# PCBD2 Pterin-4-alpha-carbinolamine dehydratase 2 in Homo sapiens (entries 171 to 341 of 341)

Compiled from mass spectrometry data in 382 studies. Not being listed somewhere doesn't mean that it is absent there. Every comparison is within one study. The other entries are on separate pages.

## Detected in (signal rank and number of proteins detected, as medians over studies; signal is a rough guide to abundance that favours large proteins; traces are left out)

* N/TERT-1 keratinocytes | #3900 of 6900 (1 study)
* MOLT-4 cells | #3700 of 6100 (1 study)
* A431 cells | #3700 of 6200 (2 studies, 2500 to 4900)
* HAP1 cells | #4300 of 8100 (4 studies, 4000 to 6200)
* trophectoderm-like cells | #4400 of 8600 (1 study)
* cardiac endothelial cells | #4400 of 8400 (1 study)
* fibroblasts (Homo sapiens with human cytomegalovirus) | #3900 of 6600 (1 study)
* organotypic epidermis | #3900 of 6700 (1 study)
* dermal microvascular endothelial cells | #3900 of 6700 (2 studies, 3600 to 4300)
* AMO-1 cells | #3500 of 5300 (1 study)
* prostate cancer cells | #4400 of 8400 (2 studies, 4300 to 4500)
* D283 Med cells | #4700 of 9600 (1 study)
* cervical squamous cell carcinoma cells | #3900 of 6300 (1 study)
* exocrine pancreas parenchyma | #3700 of 5900 (1 study)
* GSC456 glioblastoma stem cells | #4100 of 7000 (1 study)
* dermal fibroblasts | #3600 of 5400 (2 studies, 3200 to 4000)
* HUVEC | #4600 of 8900 (2 studies, 4200 to 5000)
* iPSC-derived neuronal cells | #4300 of 7600 (1 study)
* liver endothelial cells | #4500 of 8400 (1 study)
* craniopharyngioma | #3600 of 5300 (1 study)
* naive T cells | #3600 of 5400 (1 study)
* MDA-MB-231 cells | #4200 of 7000 (7 studies, 1500 to 5000)
* brain endothelial cells | #4600 of 8500 (1 study)
* induced neurons | #4300 of 7600 (3 studies, 4100 to 4600)
* SU.86.86 cells | #4400 of 7900 (1 study)
* ovarian tumor | #4400 of 7700 (2 studies, 4000 to 4700)
* iPSC-derived myoblasts | #3800 of 5700 (1 study)
* GP2d cells | #4000 of 6200 (1 study)
* kidney endothelial cells | #4700 of 8500 (1 study)
* jejunal mucosa | #4100 of 6400 (1 study)
* skin organoid epidermis | #4300 of 7100 (1 study)
* T47D cells | #4100 of 6400 (2 studies)
* liver spheroids | #4000 of 5900 (1 study)
* MIA PaCa-2 cells | #4000 of 6100 (4 studies, 3400 to 5900)
* CD34+ hematopoietic stem/progenitor cells | #4300 of 7000 (1 study)
* kidney tubulointerstitium | #4300 of 6800 (1 study)
* ovarian clear cell carcinoma cells | #4100 of 6100 (1 study)
* T-ALL cells | #4600 of 7500 (1 study)
* Huh7 cells | #4200 of 6200 (1 study)
* thoracic aorta | #4400 of 6800 (1 study)
* SW1463 cells | #4900 of 8600 (1 study)
* lung endothelial cells | #4900 of 8500 (1 study)
* VCaP cells | #4500 of 7100 (1 study)
* prefrontal cortex | #4900 of 8500 (1 study)
* Flp-In 293 cells | #4700 of 7700 (1 study)
* OCI-Ly1 cells | #4800 of 7900 (1 study)
* esophagus | #4200 of 6000 (1 study)
* SK-MEL-147 cells | #4900 of 8000 (1 study)
* iPSC-derived astrocytes | #4500 of 6900 (2 studies, 4100 to 4900)
* prostate cancer organoids | #4600 of 7100 (1 study)
* A375 cells | #5100 of 8600 (2 studies, 4800 to 5300)
* TEX cells | #4500 of 6800 (1 study)
* iPSC-derived retinal pigment epithelium | #4800 of 7600 (1 study)
* HEK293T cells | #4800 of 7600 (5 studies, 2000 to 6100)
* EBC-1 cells | #4600 of 7100 (1 study)
* HT-29 cells | #5400 of 9400 (2 studies, 4800 to 5900)
* foreskin fibroblasts | #5200 of 9000 (1 study)
* U-87 MG cells | #4900 of 7900 (2 studies, 4800 to 5100)
* skin tumor | #4500 of 6500 (1 study)
* embryonic stem cells | #5400 of 9300 (2 studies, 4700 to 6100)
* embryoid bodies | #5500 of 9500 (1 study)
* cholangiocytes | #4900 of 7500 (1 study)
* Hep3B2.1-7 cells | #4600 of 6600 (1 study)
* white matter | #4700 of 6900 (1 study)
* DLD-1 cells | #5500 of 9300 (2 studies, 4700 to 6300)
* MDA-MB-468 cells | #6000 of 11000 (1 study)
* HEK293 cells | #5200 of 8000 (6 studies, 4700 to 5600)
* LM2 cells | #4900 of 7100 (1 study)
* PC-3 cells | #5200 of 7900 (2 studies, 4600 to 5800)
* WM239A cells | #5000 of 7200 (1 study)
* colon organoids | #5100 of 7500 (1 study)
* induced pluripotent stem cells | #5500 of 8700 (4 studies, 4700 to 5800)
* endothelial colony forming cells | #5400 of 8300 (1 study)
* 1321N1 cells | #6200 of 11000 (1 study)
* COR-L24 cells | #5500 of 8500 (1 study)
* NCI-H929 cells | #5600 of 8500 (1 study)
* LP-1 cells | #5500 of 8100 (1 study)
* HT-1080 cells | #5800 of 8900 (1 study)
* LS180 cells | #6900 of 11000 (1 study)
* kidney tubular epithelial cells | #6400 of 9200 (1 study)

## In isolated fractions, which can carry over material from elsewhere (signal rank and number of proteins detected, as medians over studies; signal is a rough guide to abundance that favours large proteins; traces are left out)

* SW480 cells, culture medium | #430 of 5100 (1 study)
* LS1034 cells, culture medium | #920 of 5700 (1 study)

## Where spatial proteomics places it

* mitochondrion | HEK293 cells
* cytosol | SGBS adipocytes

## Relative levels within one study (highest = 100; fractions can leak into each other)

* prostate cancer cell lines 100, large intestine cancer cell lines 87, pancreas cancer cell lines 86, ovary cancer cell lines 78, down to skin cancer cell lines 38
* MCF7 cells 100, LCC2 cells 81, HCC1954 cells 76, HCC1569 cells 75, down to HCC1187 cells 46
* TT cells 100, SU.86.86 cells 75, COR-L24 cells 50, KYSE-270 cells 11
* SNU-387 cells 100, HepG2 cells 76, HuH-1 cells 48, Hep3B cells 37, down to Huh7 cells 9
* MCF7 cells 100, NCI-H2030 cells 79, BLM cells 78, SK-MEL-2 cells 78, down to A431 cells 23
* SNU-387 cells 100, HepG2 cells 77, HuH-1 cells 48, Hep3B cells 38, down to Huh7 cells 10
* NCI-H1437 cells culture medium 100, NCI-H23 cells culture medium 51, NCI-H1975 cells culture medium 45
* fractions of MDA-MB-231 cells: motile vesicles 100, blebbisomes 56, large extracellular vesicles 37, small extracellular vesicles 3

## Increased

* human A375 melanoma cells; gemcitabine (20 nM, 24 h) vs untreated: 1.8-fold (n=3)
* human A375 melanoma cells; vemurafenib (24 h) vs untreated: 3.4-fold (n=3)
* human HEK293T cells; chronic heat stress 39 °C for 1 day vs 37 °C, wild type: 1.6-fold (n=3)
* 3D spheroids of primary human hepatocytes; serum-free substitute vs fetal bovine serum at seeding, 2 weeks culture: quantified only in Serum-free week 2 (n=4)
* human embryonic stem cell-derived skeletal muscle myotubes (GENEA016 line) differentiated in culture; testosterone, follistatin and myokine cocktail combined vs untreated: 2.1-fold (n=3)
* human embryonic stem cell-derived skeletal muscle myotubes (GENEA016 line) differentiated in culture; follistatin vs untreated: 2-fold (n=3)
* human HMC3 microglial cells; narciclasine (24 h) vs DMSO: 1.6-fold (n=3)
* human HMC3 microglial cells; Torin2 (24 h) vs DMSO: 1.8-fold (n=3)
* human HT29 colorectal cancer cells; PHD2 and GSTP1 double knockout vs control: 2.1-fold (n=3)
* induced hepatocytes differentiated from human iPSCs in culture vs human induced pluripotent stem cells; induced hepatocytes vs iPSCs, both control: 1.7-fold (n=5)
* human hiPSC-derived Ngn2-induced neurons vs human hiPSCs; Ngn2-induced neurons (18 days) vs hiPSCs: 9.4-fold (n=2)
* H9 human embryonic stem cells differentiating into induced neurons by NGN2 induction; day 4 vs day 0 of neuronal differentiation: 1.5-fold (n=2)
* H9 human embryonic stem cells differentiating into induced neurons by NGN2 induction; day 6 vs day 0 of neuronal differentiation: 1.8-fold (n=2)
* H9 human embryonic stem cells differentiating into induced neurons by NGN2 induction; day 8 vs day 0 of neuronal differentiation: 2.2-fold (n=2)
* H9 human embryonic stem cells differentiating into induced neurons by NGN2 induction; day 10 vs day 0 of neuronal differentiation: 2.7-fold (n=2); this study has 2 more such comparisons
* human iPSC-derived cells carrying doxycycline-inducible NGN2, cultured feeder-free; day 7 of neuronal induction vs undifferentiated iPSCs: 1.9-fold (n=3)
* human iPSC-derived cells carrying doxycycline-inducible NGN2, cultured feeder-free; day 14 of neuronal induction vs undifferentiated iPSCs: 2.8-fold (n=3)
* human iPSC-derived cardiomyocytes; day 60 vs day 5 of maturation, wild type: 5.5-fold (n=3)
* human iPSC-derived cardiomyocytes; day 60 vs day 5 of maturation, cTnC D65A mutant: 5.3-fold (n=3)
* human KOLF2.1J iPSCs differentiated into neurons in culture; day 7 of neuronal differentiation vs undifferentiated iPSCs: 1.6-fold (n=5)
* human KOLF2.1J iPSCs differentiated into neurons in culture; day 10 of neuronal differentiation vs undifferentiated iPSCs: 3-fold (n=5)
* human KOLF2.1J iPSCs differentiated into neurons in culture; day 14 of neuronal differentiation vs undifferentiated iPSCs: 4-fold (n=5)
* human KOLF2.1J iPSCs differentiated into neurons in culture; day 21 of neuronal differentiation vs undifferentiated iPSCs: 3.3-fold (n=5)
* human KOLF2.1J iPSCs differentiated into neurons in culture; day 28 of neuronal differentiation vs undifferentiated iPSCs: 4.1-fold (n=5)
* human NGN3-inducible iPSC-derived neurons (NGN3m line) differentiated in culture; day 5 vs day 3 of doxycycline-induced NGN3 differentiation: 2.1-fold (n=3)
* human Ff-I01 iPSCs differentiated into hepatocyte-like cells in 2D culture; day 11 of differentiation vs day 0 iPSCs: 1.4-fold (n=3)
* human Ff-I01 iPSCs differentiated into hepatocyte-like cells in 2D culture; day 13 of differentiation vs day 0 iPSCs: 1.9-fold (n=3)
* human Ff-I01 iPSCs differentiated into hepatocyte-like cells in 2D culture; day 17 of differentiation vs day 0 iPSCs: 3.4-fold (n=2)
* human Ff-I01 iPSCs differentiated into hepatocyte-like cells in 2D culture; day 21 of differentiation vs day 0 iPSCs: 2.2-fold (n=3)
* immortalized human KM155C25 skeletal muscle satellite cells; differentiation day 1 (24 h) vs proliferating myoblasts (day -1): 1.4-fold (n=3)
* immortalized human KM155C25 skeletal muscle satellite cells; differentiation day 2 (48 h) vs proliferating myoblasts (day -1): 1.5-fold (n=3)
* immortalized human KM155C25 skeletal muscle satellite cells; differentiation day 3 (72 h) vs proliferating myoblasts (day -1): 1.7-fold (n=3)
* immortalized human KM155C25 skeletal muscle satellite cells; differentiation day 4 (96 h) vs proliferating myoblasts (day -1): 1.9-fold (n=3)
* human LUHMES cells differentiated towards neurons in culture; day 15 of differentiation vs day 0, wild type: quantified only in WT day 15 (n=3)
* human MCF7 breast cancer cells; tamoxifen-resistant (TAMR) vs parental, both serum-starved and unstimulated: 1.6-fold (n=3)
* human MCF7 breast cancer cells; long-term estrogen-deprived (LTED) cells in their own estrogen-free medium vs parental cells in normal medium: 1.6-fold (n=3)
* human MCF7 breast cancer cells; tamoxifen-resistant (TAMR) cells with 4-hydroxytamoxifen vs parental cells in normal medium: 1.6-fold (n=3)
* WHO grade I meningioma tumour tissue from patients; formalin-fixed paraffin-embedded vs fresh frozen preservation: 2.9-fold (n=8)
* primary human myotubes differentiated in culture from skeletal muscle myoblasts in serum-free medium; day 10 vs day 1 of differentiation, with IGF1: 16-fold (n=4)
* human PANC-1 pancreatic cancer cells; RMC-7977 (168 h) vs DMSO: 1.6-fold (n=3)
* human ReNcell neural stem cells differentiated into neurons; day 8 vs day 0 of neuronal induction, 2D culture: 1.6-fold (n=2)
* human ReNcell neural stem cells differentiated into neurons; day 18 vs day 0 of neuronal induction, 2D culture: 2.3-fold (n=2)
* human ReNcell neural stem cells differentiated into neurons; day 3 vs day 0 of neuronal induction, 3D culture: 1.8-fold (n=2)
* human ReNcell neural stem cells differentiated into neurons; day 8 vs day 0 of neuronal induction, 3D culture: 1.8-fold (n=2)
* in vitro differentiated human SGBS adipocytes; 10 µM TBBPS vs DMSO (8 days): 1.6-fold (n=4)
* human SH-SY5Y neuroblastoma cells; differentiated vs undifferentiated, wild type: 1.5-fold (n=3)
* human SH-SY5Y neuroblastoma cells; differentiation for 10 days vs undifferentiated, wild type: 1.8-fold (n=3)
* PMA-differentiated human THP-1 macrophages vs human THP-1 cells; PMA-differentiated M0 macrophages vs undifferentiated THP-1 monocytes: 2.3-fold (n=3)
* human U1 promonocytic cells latently infected with HIV-1; DON plus prostratin vs untreated: 1.3-fold (n=3)
* human U937 promonocytic cells; DON vs untreated: 1.6-fold (n=3)
* human U937 promonocytic cells; DON plus prostratin vs untreated: 1.5-fold (n=3)
* human WERI-RB1 retinoblastoma cells; etoposide-resistant WERI-ETOR vs parental WERI-RB1: 1.7-fold (n=5)

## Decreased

* human 22Rv1 prostate cancer cells vs human RWPE-1 benign prostate epithelial cells; 22Rv1 prostate cancer cells vs benign RWPE-1 cells, both in MEM: 2.4-fold (n=3)
* human A549 cells; NS1 G184R vs NS1 G184 virus (dsRNA-binding mutant, F103/M106 background): 1.5-fold (n=6)
* primary B cells isolated from human peripheral blood and cultured; EBV infection (2 days) vs uninfected: 1.4-fold (n=3)
* primary B cells isolated from human peripheral blood and cultured; EBV infection (4 days) vs uninfected: 1.3-fold (n=3)
* human DLD-1 colorectal cancer cells; WEHI-092 (10 µM, 6 h) vs DMSO: 2.3-fold (n=5)
* human DLD-1 colorectal adenocarcinoma cells; WEHI-092 (6 h) vs DMSO: 2.3-fold (n=5)
* human HCT116 colorectal cancer cells; BRG1 knockout after 8 months vs early time point: 1.6-fold (n=2)
* human HEK293T cells; MG132 vs DMSO in complete medium: 1.6-fold (n=4)
* NP-40-soluble fraction of human IMR90 lung fibroblasts; replicative senescent vs proliferative: 1.6-fold (n=4)
* human Ff-I01 iPSCs differentiated into hepatocyte-like cells in 2D culture; day 4 of differentiation vs day 0 iPSCs: 1.6-fold (n=2)
* liver tissue from patients with hepatocellular carcinoma; hepatocellular carcinoma tumor vs adjacent non-tumor tissue: 2-fold (n=124)
* human LM3 hepatocellular carcinoma cells; MALAT1 knockdown vs negative control: quantified only in control (n=3)
* lung tissue of non-small cell lung cancer patients; lung tumor vs normal tumor-adjacent tissue: 1.5-fold (n=25)
* human NCI-H510 small cell lung cancer cells with doxycycline-inducible ONECUT2; ONECUT2 induction with doxycycline vs uninduced: 2.2-fold (n=4)
* human PC3 prostate cancer cells vs human RWPE-1 benign prostate epithelial cells; PC3 prostate cancer cells vs benign RWPE-1 cells, both in MEM: 3.1-fold (n=3)
* human RD-ES Ewing sarcoma cells with doxycycline-inducible EWSR1-FLI1 shRNA; doxycycline-induced EWSR1-FLI1 knockdown vs untreated: 1.6-fold (n=3)
* human induced pluripotent stem cell-derived retinal pigment epithelium monolayers; 48 h after enzymatic dissociation vs undissociated monolayer: 1.4-fold (n=3)

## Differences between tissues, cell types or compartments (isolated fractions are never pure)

* extracellular vesicles isolated by density gradient from postmortem brain tissue of individuals with Alzheimer's disease; density fraction 8 vs fraction 1: 2.3-fold lower (n=5)
* Homo sapiens CD4+ T cells; nucleus vs cytosol, resting cells: 1.8-fold higher (n=3)
* Homo sapiens CD4+ T cells; membrane/organelle fraction vs cytosol, resting cells: 1.8-fold higher (n=3)
* Homo sapiens; HepG2 cells vs PH5CH hepatocytes: 3.2-fold higher (n=3)
* extracellular vesicles from human MDA-MB-231 breast cancer cells; MoVes vs small EVs: 32-fold higher (n=3)
* Homo sapiens; hSYN1::dTomato+ neurons vs SOX2::EGFP+ progenitors at day 40: 1.5-fold higher (n=3)
* Homo sapiens; hSYN1::dTomato+ neurons vs SOX2::EGFP+ progenitors at day 60: 1.4-fold lower (n=3)
* Homo sapiens; hSYN1::dTomato+ neurons vs SOX2::EGFP+ progenitors at day 90: 1.5-fold lower (n=3)
* Homo sapiens; ductal organoids vs exocrine tissue: 3.2-fold lower (n=2)
* Homo sapiens; whole adipose tissue vs stromal vascular fraction: 1.7-fold higher (n=7)